Sus scrofa ZPR1 (ZPR1 zinc finger)

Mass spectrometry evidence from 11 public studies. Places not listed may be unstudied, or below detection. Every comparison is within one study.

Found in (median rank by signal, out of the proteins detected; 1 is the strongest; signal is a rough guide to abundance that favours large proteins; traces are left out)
IPEC-J2 cells — #870 of 2000 (1 study)
IPEC-J2 cells (Sus scrofa with Salmonella enterica) — #1300 of 2100 (1 study)
pancreatic ductal organoids — #2600 of 8300 (1 study)
anterior pituitary cells — #2300 of 6400 (1 study)
endometrium — #2100 of 5100 (1 study)
liver — #2300 of 5600 (1 study)
duodenum — #1900 of 3500 (1 study)
pancreas — #2800 of 6500 (2 studies, 2500 to 3200)
granulosa cells — #2500 of 4300 (1 study)
longissimus dorsi muscle — #3100 of 5100 (1 study)
left ventricle — #3400 of 5000 (1 study)
left atrium — #3600 of 5200 (1 study)